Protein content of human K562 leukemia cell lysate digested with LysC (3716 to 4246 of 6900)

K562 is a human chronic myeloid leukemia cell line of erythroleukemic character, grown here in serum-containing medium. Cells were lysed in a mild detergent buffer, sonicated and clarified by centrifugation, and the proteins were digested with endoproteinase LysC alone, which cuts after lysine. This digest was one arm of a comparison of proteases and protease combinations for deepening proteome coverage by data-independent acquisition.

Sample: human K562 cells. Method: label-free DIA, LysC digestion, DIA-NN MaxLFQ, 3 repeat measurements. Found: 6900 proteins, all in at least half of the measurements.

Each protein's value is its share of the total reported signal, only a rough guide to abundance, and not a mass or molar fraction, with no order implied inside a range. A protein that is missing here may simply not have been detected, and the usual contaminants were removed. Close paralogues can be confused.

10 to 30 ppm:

| Gene name | Protein name |
| --- | --- |
| AAMDC | Mth938 domain-containing protein |
| ABCB7 | Iron-sulfur clusters transporter ABCB7, mitochondrial |
| ABCC4 | ATP-binding cassette sub-family C member 4 |
| ACAD10 | Acyl-CoA dehydrogenase family member 10 |
| ACADSB | Short/branched chain specific acyl-CoA dehydrogenase, mitochondrial |
| ACBD6 | Acyl-CoA-binding domain-containing protein 6 |
| ADAT2 | tRNA-specific adenosine deaminase 2 |
| AFTPH | Aftiphilin |
| AIDA | Axin interactor, dorsalization-associated protein |
| AIFM2 | Ferroptosis suppressor protein 1 |
| AKT1 | RAC-alpha serine/threonine-protein kinase |
| ALAS2 | 5-aminolevulinate synthase, erythroid-specific, mitochondrial |
| AMPD3 | AMP deaminase 3 |
| ANAPC4 | Anaphase-promoting complex subunit 4 |
| ANGEL2 | Protein angel homolog 2 |
| ANLN | Anillin |
| ANO6 | Anoctamin-6 |
| AP1S1 | AP-1 complex subunit sigma-1A |
| ARAF | Serine/threonine-protein kinase A-Raf |
| ARAP1 | Arf-GAP with Rho-GAP domain, ANK repeat and PH domain-containing protein 1 |
| ARFGAP3 | ADP-ribosylation factor GTPase-activating protein 3 |
| ARHGAP19 | Rho GTPase-activating protein 19 |
| ARHGAP4 | Rho GTPase-activating protein 4 |
| ARHGEF6 | Rho guanine nucleotide exchange factor 6 |
| ARID2 | AT-rich interactive domain-containing protein 2 |
| ARID4A | AT-rich interactive domain-containing protein 4A |
| ARID4B | AT-rich interactive domain-containing protein 4B |
| ARMCX3 | Armadillo repeat-containing X-linked protein 3 |
| ASS1 | Argininosuccinate synthase |
| ATG101 | Autophagy-related protein 101 |
| ATG12 | Ubiquitin-like protein ATG12 |
| ATP13A1 | Endoplasmic reticulum transmembrane helix translocase |
| ATP2B4 | Plasma membrane calcium-transporting ATPase 4 |
| B3GLCT | Beta-1,3-glucosyltransferase |
| B4GALT1 | Beta-1,4-galactosyltransferase 1 |
| BLOC1S1 | Biogenesis of lysosome-related organelles complex 1 subunit 1 |
| BLTP3B | Bridge-like lipid transfer protein family member 3B |
| BRD7 | Bromodomain-containing protein 7 |
| C15orf40 | UPF0235 protein C15orf40 |
| C19orf47 | Uncharacterized protein C19orf47 |
| C5orf22 | UPF0489 protein C5orf22 |
| CAAP1 | Caspase activity and apoptosis inhibitor 1 |
| CAPN7 | Calpain-7 |
| CASP8 | Caspase-8 |
| CBX4 | E3 SUMO-protein ligase CBX4 |
| CC2D1B | Coiled-coil and C2 domain-containing protein 1B |
| CCDC134 | Coiled-coil domain-containing protein 134 |
| CCNH | Cyclin-H |
| CDC16 | Cell division cycle protein 16 homolog |
| CDC25C | M-phase inducer phosphatase 3 |
| CDK11A | Cyclin-dependent kinase 11A |
| CDK2AP1 | Cyclin-dependent kinase 2-associated protein 1 |
| CDK5RAP2 | CDK5 regulatory subunit-associated protein 2 |
| CENPA | Histone H3-like centromeric protein A |
| CENPB | Major centromere autoantigen B |
| CEP44 | Centrosomal protein of 44 kDa |
| CEP85 | Centrosomal protein of 85 kDa |
| CETN3 | Centrin-3 |
| CFAP36 | Cilia- and flagella-associated protein 36 |
| CGGBP1 | CGG triplet repeat-binding protein 1 |
| CHD8 | Chromodomain-helicase-DNA-binding protein 8 |
| CINP | Cyclin-dependent kinase 2-interacting protein |
| CLGN | Calmegin |
| COG5 | Conserved oligomeric Golgi complex subunit 5 |
| COG6 | Conserved oligomeric Golgi complex subunit 6 |
| COPS7A | COP9 signalosome complex subunit 7a |
| COX17 | Cytochrome c oxidase copper chaperone |
| CPD | Carboxypeptidase D |
| CREBBP | CREB-binding protein |
| CSNK1E | Casein kinase I isoform epsilon |
| CSNK1G2 | Casein kinase I isoform gamma-2 |
| CYB5R2 | NADH-cytochrome b5 reductase 2 |
| CYP20A1 | Cytochrome P450 20A1 |
| DCAF1 | DDB1- and CUL4-associated factor 1 |
| DCAKD | Dephospho-CoA kinase domain-containing protein |
| DDX55 | ATP-dependent RNA helicase DDX55 |
| DHODH | Dihydroorotate dehydrogenase (quinone), mitochondrial |
| DHX57 | Putative ATP-dependent RNA helicase DHX57 |
| DIS3L2 | DIS3-like exonuclease 2 |
| DNAJB12 | DnaJ homolog subfamily B member 12 |
| DPH1 | 2-(3-amino-3-carboxypropyl)histidine synthase subunit 1 |
| DSN1 | Kinetochore-associated protein DSN1 homolog |
| EAF1 | ELL-associated factor 1 |
| EDEM3 | ER degradation-enhancing alpha-mannosidase-like protein 3 |
| EIPR1 | EARP and GARP complex-interacting protein 1 |
| ELL | RNA polymerase II elongation factor ELL |
| EMC3 | ER membrane protein complex subunit 3 |
| EPHX1 | Epoxide hydrolase 1 |
| ERCC1 | DNA excision repair protein ERCC-1 |
| FADS1 | Acyl-CoA (8-3)-desaturase |
| FAM117A | Protein FAM117A |
| FAM120B | Constitutive coactivator of peroxisome proliferator-activated receptor gamma |
| FAM210A | Protein FAM210A |
| FASTKD5 | FAST kinase domain-containing protein 5, mitochondrial |
| FBXO45 | F-box/SPRY domain-containing protein 1 |
| FBXO7 | F-box only protein 7 |
| FCF1 | rRNA-processing protein FCF1 homolog |
| FCHO1 | F-BAR domain only protein 1 |
| FLAD1 | FAD synthase |
| FNTB | Protein farnesyltransferase subunit beta |
| FOXP4 | Forkhead box protein P4 |
| GALNT5 | Polypeptide N-acetylgalactosaminyltransferase 5 |
| GALNT7 | N-acetylgalactosaminyltransferase 7 |
| GMDS | GDP-mannose 4,6 dehydratase |
| GNA11 | Guanine nucleotide-binding protein subunit alpha-11 |
| GNB1L | Guanine nucleotide-binding protein subunit beta-like protein 1 |
| GNL3L | Guanine nucleotide-binding protein-like 3-like protein |
| GNPAT | Dihydroxyacetone phosphate acyltransferase |
| GOLGA5 | Golgin subfamily A member 5 |
| GOLIM4 | Golgi integral membrane protein 4 |
| GOLM2 | Protein GOLM2 |
| GOLT1B | Vesicle transport protein GOT1B |
| GOSR1 | Golgi SNAP receptor complex member 1 |
| GPATCH11 | G patch domain-containing protein 11 |
| GPATCH8 | G patch domain-containing protein 8 |
| GPD1L | Glycerol-3-phosphate dehydrogenase 1-like protein |
| GPR107 | Protein GPR107 |
| GPS2 | G protein pathway suppressor 2 |
| GRPEL2 | GrpE protein homolog 2, mitochondrial |
| GSTM2 | Glutathione S-transferase Mu 2 |
| GTF2B | Transcription initiation factor IIB |
| GTF2H2 | General transcription factor IIH subunit 2 |
| GTF3C2 | General transcription factor 3C polypeptide 2 |
| GTF3C4 | General transcription factor 3C polypeptide 4 |
| HAUS3 | HAUS augmin-like complex subunit 3 |
| HIP1 | Huntingtin-interacting protein 1 |
| HSPA13 | Heat shock 70 kDa protein 13 |
| IFRD1 | Interferon-related developmental regulator 1 |
| IKZF1 | DNA-binding protein Ikaros |
| INTS12 | Integrator complex subunit 12 |
| INTS4 | Integrator complex subunit 4 |
| IRGQ | Immunity-related GTPase family Q protein |
| ISG20L2 | Interferon-stimulated 20 kDa exonuclease-like 2 |
| ITGAV | Integrin alpha-V |
| KDM3A | Lysine-specific demethylase 3A |
| KHDC4 | KH homology domain-containing protein 4 |
| KIDINS220 | Kinase D-interacting substrate of 220 kDa |
| KIF13A | Kinesin-like protein KIF13A |
| KSR1 | Kinase suppressor of Ras 1 |
| LCP2 | Lymphocyte cytosolic protein 2 |
| LIAS | Lipoyl synthase, mitochondrial |
| LUZP1 | Leucine zipper protein 1 |
| MACO1 | Macoilin |
| MAD2L1BP | MAD2L1-binding protein |
| MAGEA1 | Melanoma-associated antigen 1 |
| MAP3K4 | Mitogen-activated protein kinase kinase kinase 4 |
| MAPDA | N6-Methyl-AMP deaminase |
| MBD2 | Methyl-CpG-binding domain protein 2 |
| MED17 | Mediator of RNA polymerase II transcription subunit 17 |
| MED18 | Mediator of RNA polymerase II transcription subunit 18 |
| MED22 | Mediator of RNA polymerase II transcription subunit 22 |
| MED28 | Mediator of RNA polymerase II transcription subunit 28 |
| METTL14 | N(6)-adenosine-methyltransferase non-catalytic subunit METTL14 |
| METTL18 | Histidine protein methyltransferase 1 homolog |
| MFN1 | Mitofusin-1 |
| Mgu | Uroporphyrinogen-III synthase |
| MLLT1 | Protein ENL |
| MMACHC | Cyanocobalamin reductase / alkylcobalamin dealkylase |
| MON2 | Protein MON2 homolog |
| MRPS24 | Small ribosomal subunit protein uS3m |
| MTA1 | Metastasis-associated protein MTA1 |
| MTERF1 | Transcription termination factor 1, mitochondrial |
| MTERF3 | Transcription termination factor 3, mitochondrial |
| MZT2B/MZT2A | Mitotic-spindle organizing protein 2B |
| NAA40 | N-alpha-acetyltransferase 40 |
| NAF1 | H/ACA ribonucleoprotein complex non-core subunit NAF1 |
| NBAS | NBAS subunit of NRZ tethering complex |
| NCAPD3 | Condensin-2 complex subunit D3 |
| NCK1 | SH2/SH3 adapter protein NCK1 |
| NCOR1 | Nuclear receptor corepressor 1 |
| NDUFB7 | NADH dehydrogenase [ubiquinone] 1 beta subcomplex subunit 7 |
| NECAP1 | Adaptin ear-binding coat-associated protein 1 |
| NEDD4 | E3 ubiquitin-protein ligase NEDD4 |
| NEK7 | Serine/threonine-protein kinase Nek7 |
| NEPRO | Nucleolus and neural progenitor protein |
| NFATC2IP | NFATC2-interacting protein |
| NFKB2 | Nuclear factor NF-kappa-B p100 subunit |
| NHERF2 | Na(+)/H(+) exchange regulatory cofactor NHE-RF2 |
| NLRP2 | NACHT, LRR and PYD domains-containing protein 2 |
| NME7 | Nucleoside diphosphate kinase homolog 7 |
| NPC2 | NPC intracellular cholesterol transporter 2 |
| NSL1 | Kinetochore-associated protein NSL1 homolog |
| NSMCE2 | E3 SUMO-protein ligase NSE2 |
| NSUN4 | 5-cytosine rRNA methyltransferase NSUN4 |
| NT5C3B | 7-methylguanosine phosphate-specific 5'-nucleotidase |
| ODR4 | Protein odr-4 homolog |
| ORC5 | Origin recognition complex subunit 5 |
| OSTM1 | Osteopetrosis-associated transmembrane protein 1 |
| OXNAD1 | Oxidoreductase NAD-binding domain-containing protein 1 |
| PARD6B | Partitioning defective 6 homolog beta |
| PATL1 | Protein PAT1 homolog 1 |
| PCIF1 | mRNA (2'-O-methyladenosine-N(6)-)-methyltransferase |
| PDCL | Phosducin-like protein |
| PDLIM4 | PDZ and LIM domain protein 4 |
| PDPK1 | 3-phosphoinositide-dependent protein kinase 1 |
| PEX11B | Peroxisomal membrane protein 11B |
| PFKFB4 | 6-phosphofructo-2-kinase/fructose-2,6-bisphosphatase 4 |
| PHKB | Phosphorylase b kinase regulatory subunit beta |
| PI4KA | Phosphatidylinositol 4-kinase alpha |
| PKN2 | Serine/threonine-protein kinase N2 |
| PLCG2 | 1-phosphatidylinositol 4,5-bisphosphate phosphodiesterase gamma-2 |
| PLEKHA5 | Pleckstrin homology domain-containing family A member 5 |
| PLGRKT | Plasminogen receptor (KT) |
| PMF1 | Polyamine-modulated factor 1 |
| POGZ | Pogo transposable element with ZNF domain |
| POLG2 | DNA polymerase subunit gamma-2 |
| POLR2G | DNA-directed RNA polymerase II subunit RPB7 |
| POLR3G | DNA-directed RNA polymerase III subunit RPC7 |
| POLR3H | DNA-directed RNA polymerase III subunit RPC8 |
| POMP | Proteasome maturation protein |
| PPM1H | Protein phosphatase 1H |
| PPP1R12C | Protein phosphatase 1 regulatory subunit 12C |
| PPP4R3B | Serine/threonine-protein phosphatase 4 regulatory subunit 3B |
| PRAME | Melanoma antigen preferentially expressed in tumors |
| PRRC2B | Protein PRRC2B |
| PRTFDC1 | Phosphoribosyltransferase domain-containing protein 1 |
| PTBP2 | Polypyrimidine tract-binding protein 2 |
| PTCD2 | Pentatricopeptide repeat-containing protein 2, mitochondrial |
| PUS3 | tRNA pseudouridine(38/39) synthase |
| QSOX2 | Sulfhydryl oxidase 2 |
| RAB23 | Ras-related protein Rab-23 |
| RAB29 | Ras-related protein Rab-7L1 |
| RAB32 | Ras-related protein Rab-32 |
| RAB4A | Ras-related protein Rab-4A |
| RABIF | Guanine nucleotide exchange factor MSS4 |
| RBFOX2 | RNA binding protein fox-1 homolog 2 |
| REEP4 | Receptor expression-enhancing protein 4 |
| RETSAT | All-trans-retinol 13,14-reductase |
| RFX1 | MHC class II regulatory factor RFX1 |
| RIT1 | GTP-binding protein Rit1 |
| RNF168 | E3 ubiquitin-protein ligase RNF168 |
| RNPC3 | RNA-binding region-containing protein 3 |
| RPF1 | Ribosome production factor 1 |
| RPRD2 | Regulation of nuclear pre-mRNA domain-containing protein 2 |
| RUFY1 | RUN and FYVE domain-containing protein 1 |
| RUFY3 | Protein RUFY3 |
| SAMHD1 | Deoxynucleoside triphosphate triphosphohydrolase SAMHD1 |
| SAP30 | Histone deacetylase complex subunit SAP30 |
| SCARB2 | Lysosome membrane protein 2 |
| SCRN3 | Secernin-3 |
| SDHAF3 | Succinate dehydrogenase assembly factor 3, mitochondrial |
| SEC24B | Protein transport protein Sec24B |
| SERGEF | Secretion-regulating guanine nucleotide exchange factor |
| SETX | Probable helicase senataxin |
| SGTB | Small glutamine-rich tetratricopeptide repeat-containing protein beta |
| SIRT2 | NAD-dependent protein deacetylase sirtuin-2 |
| SIRT5 | NAD-dependent protein deacylase sirtuin-5, mitochondrial |
| SIRT6 | NAD-dependent protein deacylase sirtuin-6 |
| SLC30A9 | Proton-coupled zinc antiporter SLC30A9, mitochondrial |
| SLC5A6 | Sodium-dependent multivitamin transporter |
| SMARCA2 | SWI/SNF-related matrix-associated actin-dependent regulator of chromatin subfamily A member 2 |
| SMC5 | Structural maintenance of chromosomes protein 5 |
| SNRNP48 | U11/U12 small nuclear ribonucleoprotein 48 kDa protein |
| SNUPN | Snurportin-1 |
| SNX27 | Sorting nexin-27 |
| SOAT1 | Sterol O-acyltransferase 1 |
| SP1 | Transcription factor Sp1 |
| SPG21 | Maspardin |
| SPTLC2 | Serine palmitoyltransferase 2 |
| SSX2IP | Afadin- and alpha-actinin-binding protein |
| STARD10 | START domain-containing protein 10 |
| STK3 | Serine/threonine-protein kinase 3 |
| STK38 | Serine/threonine-protein kinase 38 |
| STRN3 | Striatin-3 |
| SUN1 | SUN domain-containing protein 1 |
| SUN2 | SUN domain-containing protein 2 |
| TAB2 | TGF-beta-activated kinase 1 and MAP3K7-binding protein 2 |
| TADA3 | Transcriptional adapter 3 |
| TANGO2 | Transport and Golgi organization protein 2 homolog |
| TARS2 | Threonine--tRNA ligase, mitochondrial |
| TBC1D13 | TBC1 domain family member 13 |
| TBC1D24 | TBC1 domain family member 24 |
| TDP1 | Tyrosyl-DNA phosphodiesterase 1 |
| TENT4B | Terminal nucleotidyltransferase 4B |
| TGS1 | Trimethylguanosine synthase |
| TIMM23 | Mitochondrial import inner membrane translocase subunit Tim23 |
| TJP2 | Tight junction protein 2 |
| TMED1 | Transmembrane emp24 domain-containing protein 1 |
| TMEM201 | Transmembrane protein 201 |
| TMEM209 | Transmembrane protein 209 |
| TMX3 | Protein disulfide-isomerase TMX3 |
| TOR1B | Torsin-1B |
| TRAF3 | TNF receptor-associated factor 3 |
| TRAF6 | TNF receptor-associated factor 6 |
| TRAPPC12 | Trafficking protein particle complex subunit 12 |
| TRAPPC5 | Trafficking protein particle complex subunit 5 |
| TRAPPC8 | Trafficking protein particle complex subunit 8 |
| TSC22D4 | TSC22 domain family protein 4 |
| TUBA1B | Tubulin alpha-1B chain |
| TUBGCP4 | Gamma-tubulin complex component 4 |
| TUT7 | Terminal uridylyltransferase 7 |
| TXNL4B | Thioredoxin-like protein 4B |
| TYK2 | Non-receptor tyrosine-protein kinase TYK2 |
| UBN2 | Ubinuclein-2 |
| UQCC6 | Ubiquinol-cytochrome c reductase complex assembly factor 6 |
| USE1 | Vesicle transport protein USE1 |
| USP34 | Ubiquitin carboxyl-terminal hydrolase 34 |
| UTP23 | rRNA-processing protein UTP23 homolog |
| UTP25 | U3 small nucleolar RNA-associated protein 25 homolog |
| UTP6 | U3 small nucleolar RNA-associated protein 6 homolog |
| VMP1 | Vacuole membrane protein 1 |
| VPS11 | Vacuolar protein sorting-associated protein 11 homolog |
| VPS35L | VPS35 endosomal protein-sorting factor-like |
| VPS45 | Vacuolar protein sorting-associated protein 45 |
| VPS53 | Vacuolar protein sorting-associated protein 53 homolog |
| VRK2 | Serine/threonine-protein kinase VRK2 |
| WASHC5 | WASH complex subunit 5 |
| WDFY1 | WD repeat and FYVE domain-containing protein 1 |
| WDR5 | WD repeat-containing protein 5 |
| WDR53 | WD repeat-containing protein 53 |
| WDR73 | Integrator complex assembly factor WDR73 |
| XPR1 | Solute carrier family 53 member 1 |
| YEATS4 | YEATS domain-containing protein 4 |
| YTHDF1 | YTH domain-containing family protein 1 |
| ZBTB21 | Zinc finger and BTB domain-containing protein 21 |
| ZC3H7A | Zinc finger CCCH domain-containing protein 7A |
| ZC3H8 | Zinc finger CCCH domain-containing protein 8 |
| ZCRB1 | Zinc finger CCHC-type and RNA-binding motif-containing protein 1 |
| ZDHHC3 | Palmitoyltransferase ZDHHC3 |
| ZFC3H1 | Zinc finger C3H1 domain-containing protein |
| ZFPM1 | Zinc finger protein ZFPM1 |
| ZNF148 | Zinc finger protein 148 |
| ZNF384 | Zinc finger protein 384 |
| ZNF830 | Zinc finger protein 830 |

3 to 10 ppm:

| Gene name | Protein name |
| --- | --- |
| ABCB6 | ATP-binding cassette sub-family B member 6 |
| AGAP1 | Arf-GAP with GTPase, ANK repeat and PH domain-containing protein 1 |
| ALAD | Delta-aminolevulinic acid dehydratase |
| ANAPC10 | Anaphase-promoting complex subunit 10 |
| APAF1 | Apoptotic protease-activating factor 1 |
| ARHGAP11A | Rho GTPase-activating protein 11A |
| ARHGEF7 | Rho guanine nucleotide exchange factor 7 |
| ARL14EP | ARL14 effector protein |
| ARL4A | ADP-ribosylation factor-like protein 4A |
| ASMTL | Probable bifunctional dTTP/UTP pyrophosphatase/methyltransferase protein |
| ATF2 | Cyclic AMP-dependent transcription factor ATF-2 |
| ATF6 | Cyclic AMP-dependent transcription factor ATF-6 alpha |
| ATF7 | Cyclic AMP-dependent transcription factor ATF-7 |
| ATP7A | Copper-transporting ATPase 1 |
| BCKDHB | 2-oxoisovalerate dehydrogenase subunit beta, mitochondrial |
| CABIN1 | Calcineurin-binding protein cabin-1 |
| CACTIN | Splicing factor Cactin |
| CCDC22 | Coiled-coil domain-containing protein 22 |
| CD63 | CD63 antigen |
| CDC7 | Cell division cycle 7-related protein kinase |
| CDCA5 | Sororin |
| CDIN1 | CDAN1-interacting nuclease 1 |
| CEP350 | Centrosome-associated protein 350 |
| CHLSN | Protein cholesin |
| CHML | Rab proteins geranylgeranyltransferase component A 2 |
| CIR1 | Corepressor interacting with RBPJ 1 |
| CLP1 | Polyribonucleotide 5'-hydroxyl-kinase Clp1 |
| CNOT6L | CCR4-NOT transcription complex subunit 6-like |
| CNST | Consortin |
| COG7 | Conserved oligomeric Golgi complex subunit 7 |
| COQ5 | 2-methoxy-6-polyprenyl-1,4-benzoquinol methylase, mitochondrial |
| CSTF2T | Cleavage stimulation factor subunit 2 tau variant |
| CTDSPL2 | CTD small phosphatase-like protein 2 |
| CYB5A | Cytochrome b5 |
| DMAC2L | ATP synthase subunit s, mitochondrial |
| DMD | Dystrophin |
| DMXL1 | DmX-like protein 1 |
| DNASE2 | Deoxyribonuclease-2-alpha |
| DPH6 | Diphthine--ammonia ligase |
| EEFSEC | Selenocysteine-specific elongation factor |
| EIF4E2 | Eukaryotic translation initiation factor 4E type 2 |
| ELP4 | Elongator complex protein 4 |
| ELP5 | Elongator complex protein 5 |
| EMC4 | ER membrane protein complex subunit 4 |
| EP300 | Histone acetyltransferase p300 |
| EXOC6 | Exocyst complex component 6 |
| EYA3 | Protein phosphatase EYA3 |
| FAM133B | Protein FAM133B |
| FAM32A | Protein FAM32A |
| FHL2 | Four and a half LIM domains protein 2 |
| FOXL2 | Forkhead box protein L2 |
| GAB2 | GRB2-associated-binding protein 2 |
| GK | Glycerol kinase |
| GLE1 | mRNA export factor GLE1 |
| GLRX2 | Glutaredoxin-2, mitochondrial |
| GNAQ | Guanine nucleotide-binding protein G(q) subunit alpha |
| GOLPH3L | Golgi phosphoprotein 3-like |
| GPAT4 | Glycerol-3-phosphate acyltransferase 4 |
| GPCPD1 | Glycerophosphocholine phosphodiesterase GPCPD1 |
| GPN3 | GPN-loop GTPase 3 |
| GSKIP | GSK3B-interacting protein |
| GYS1 | Glycogen [starch] synthase, muscle |
| HAUS4 | HAUS augmin-like complex subunit 4 |
| HDGFL3 | Hepatoma-derived growth factor-related protein 3 |
| HECTD4 | Probable E3 ubiquitin-protein ligase HECTD4 |
| HERC2 | E3 ubiquitin-protein ligase HERC2 |
| HERPUD1 | Homocysteine-responsive endoplasmic reticulum-resident ubiquitin-like domain member 1 protein |
| HSDL1 | Inactive hydroxysteroid dehydrogenase-like protein 1 |
| HSP90AA4P | Putative heat shock protein HSP 90-alpha A4 |
| ILVBL | 2-hydroxyacyl-CoA lyase 2 |
| INCENP | Inner centromere protein |
| INO80 | Chromatin-remodeling ATPase INO80 |
| INPPL1 | Phosphatidylinositol 3,4,5-trisphosphate 5-phosphatase 2 |
| IRF3 | Interferon regulatory factor 3 |
| JUP | Junction plakoglobin |
| KAT8 | Histone acetyltransferase KAT8 |
| KATNB1 | Katanin p80 WD40 repeat-containing subunit B1 |
| KEAP1 | Kelch-like ECH-associated protein 1 |
| KLC4 | Kinesin light chain 4 |
| L3MBTL3 | Lethal(3)malignant brain tumor-like protein 3 |
| LSR | Lipolysis-stimulated lipoprotein receptor |
| MAP2K7 | Dual specificity mitogen-activated protein kinase kinase 7 |
| MAPK14 | Mitogen-activated protein kinase 14 |
| MAPKAPK5 | MAP kinase-activated protein kinase 5 |
| MARCKS | Myristoylated alanine-rich C-kinase substrate |
| MARK3 | MAP/microtubule affinity-regulating kinase 3 |
| MBTD1 | MBT domain-containing protein 1 |
| MCM10 | Protein MCM10 homolog |
| MDK | Midkine |
| MED4 | Mediator of RNA polymerase II transcription subunit 4 |
| MEIS2 | Homeobox protein Meis2 |
| MIPEP | Mitochondrial intermediate peptidase |
| MMS19 | MMS19 nucleotide excision repair protein homolog |
| MNAT1 | CDK-activating kinase assembly factor MAT1 |
| MRGBP | MRG/MORF4L-binding protein |
| MSH3 | DNA mismatch repair protein Msh3 |
| MSTO1 | Protein misato homolog 1 |
| MTFR1L | Mitochondrial fission regulator 1-like |
| MYD88 | Myeloid differentiation primary response protein MyD88 |
| MYO9B | Unconventional myosin-IXb |
| NABP2 | SOSS complex subunit B1 |
| NAV1 | Neuron navigator 1 |
| NCS1 | Neuronal calcium sensor 1 |
| NFKB1 | Nuclear factor NF-kappa-B p105 subunit |
| NFKBIB | NF-kappa-B inhibitor beta |
| NIT1 | Deaminated glutathione amidase |
| NKAPD1 | Uncharacterized protein NKAPD1 |
| NOC4L | Nucleolar complex protein 4 homolog |
| NOL12 | Nucleolar protein 12 |
| NT5DC2 | 5'-nucleotidase domain-containing protein 2 |
| NUDT12 | NAD-capped RNA hydrolase NUDT12 |
| NUDT2 | Bis(5'-nucleosyl)-tetraphosphatase [asymmetrical] |
| OMA1 | Metalloendopeptidase OMA1, mitochondrial |
| PAAF1 | Proteasomal ATPase-associated factor 1 |
| PARVB | Beta-parvin |
| PCCB | Propionyl-CoA carboxylase beta chain, mitochondrial |
| PCLAF | PCNA-associated factor |
| PDZD11 | PDZ domain-containing protein 11 |
| PHF14 | PHD finger protein 14 |
| PHF8 | Histone lysine demethylase PHF8 |
| PHIP | PH-interacting protein |
| PI4K2A | Phosphatidylinositol 4-kinase type 2-alpha |
| PIGG | GPI ethanolamine phosphate transferase 2, catalytic subunit |
| PIK3R1 | Phosphatidylinositol 3-kinase regulatory subunit alpha |
| PJA2 | E3 ubiquitin-protein ligase Praja-2 |
| PLCG1 | 1-phosphatidylinositol 4,5-bisphosphate phosphodiesterase gamma-1 |
| POGLUT3 | Protein O-glucosyltransferase 3 |
| POLR1B | DNA-directed RNA polymerase I subunit RPA2 |
| PROS1 | Vitamin K-dependent protein S |
| PROSER2 | Proline and serine-rich protein 2 |
| PRPF39 | Pre-mRNA-processing factor 39 |
| PRR14L | Protein PRR14L |
| PSMC3IP | Homologous-pairing protein 2 homolog |
| QTRT2 | Queuine tRNA-ribosyltransferase accessory subunit 2 |
| RABGEF1 | Rab5 GDP/GTP exchange factor |
| RABGGTA | Geranylgeranyl transferase type-2 subunit alpha |
| RAD54L2 | Helicase ARIP4 |
| RAI14 | Ankycorbin |
| RFFL | E3 ubiquitin-protein ligase rififylin |
| RICTOR | Rapamycin-insensitive companion of mTOR |
| RILP | Rab-interacting lysosomal protein |
| RILPL1 | RILP-like protein 1 |
| RRAS | Ras-related protein R-Ras |
| RUNX1 | Runt-related transcription factor 1 |
| SAP130 | Histone deacetylase complex subunit SAP130 |
| SASS6 | Spindle assembly abnormal protein 6 homolog |
| SENP3 | Sentrin-specific protease 3 |
| SETD1A | Histone-lysine N-methyltransferase SETD1A |
| SETD2 | Histone-lysine N-methyltransferase SETD2 |
| SGPL1 | Sphingosine-1-phosphate lyase 1 |
| SKA3 | Spindle and kinetochore-associated protein 3 |
| SLC30A1 | Proton-coupled zinc antiporter SLC30A1 |
| SLC38A5 | Sodium-coupled neutral amino acid transporter 5 |
| SMIM12 | Small integral membrane protein 12 |
| SNIP1 | Smad nuclear-interacting protein 1 |
| SNX8 | Sorting nexin-8 |
| SPECC1 | Cytospin-B |
| SPRYD4 | SPRY domain-containing protein 4 |
| SRBD1 | S1 RNA-binding domain-containing protein 1 |
| SREK1IP1 | Protein SREK1IP1 |
| STRN4 | Striatin-4 |
| STX10 | Syntaxin-10 |
| SULT1A3/SULT1A4 | Sulfotransferase 1A3 |
| SVIP | Small VCP/p97-interacting protein |
| TAF6 | Transcription initiation factor TFIID subunit 6 |
| TCF20 | Transcription factor 20 |
| TCHP | Trichoplein keratin filament-binding protein |
| TDP2 | Tyrosyl-DNA phosphodiesterase 2 |
| TDRD3 | Tudor domain-containing protein 3 |
| TDRKH | Tudor and KH domain-containing protein |
| TENT2 | Poly(A) RNA polymerase GLD2 |
| TEX30 | Testis-expressed protein 30 |
| TFIP11 | Tuftelin-interacting protein 11 |
| TLE5 | TLE family member 5 |
| TLK2 | Serine/threonine-protein kinase tousled-like 2 |
| TM9SF1 | Transmembrane 9 superfamily member 1 |
| TNRC6B | Trinucleotide repeat-containing gene 6B protein |
| TOM1L1 | TOM1-like protein 1 |
| TRABD | TraB domain-containing protein |
| TRAF4 | TNF receptor-associated factor 4 |
| TRAPPC11 | Trafficking protein particle complex subunit 11 |
| TRAPPC2L | Trafficking protein particle complex subunit 2-like protein |
| TRIM27 | Zinc finger protein RFP |
| TRIP12 | E3 ubiquitin-protein ligase TRIP12 |
| TRMT10A | tRNA methyltransferase 10 homolog A |
| TRMT13 | tRNA:m(4)X modification enzyme TRM13 homolog |
| TRRAP | Transformation/transcription domain-associated protein |
| TRUB1 | Pseudouridylate synthase TRUB1 |
| TRUB2 | Pseudouridylate synthase TRUB2, mitochondrial |
| TSEN34 | tRNA-splicing endonuclease subunit Sen34 |
| TSPAN31 | Tetraspanin-31 |
| TYW3 | tRNA wybutosine-synthesizing protein 3 homolog |
| UBE2B | Ubiquitin-conjugating enzyme E2 B |
| UBR2 | E3 ubiquitin-protein ligase UBR2 |
| USP22 | Ubiquitin carboxyl-terminal hydrolase 22 |
| VPS33A | Vacuolar protein sorting-associated protein 33A |
| VPS37A | Vacuolar protein sorting-associated protein 37A |
| VPS72 | Vacuolar protein sorting-associated protein 72 homolog |
| WDR20 | WD repeat-containing protein 20 |
| WDR62 | WD repeat-containing protein 62 |
| WDSUB1 | WD repeat, SAM and U-box domain-containing protein 1 |
| ZBTB11 | Zinc finger and BTB domain-containing protein 11 |
| ZBTB8OS | Protein archease |
| ZFP62 | Zinc finger protein 62 homolog |
| ZNF131 | Zinc finger protein 131 |
| ZNF280D | Zinc finger protein 280D |
| ZWILCH | Protein zwilch homolog |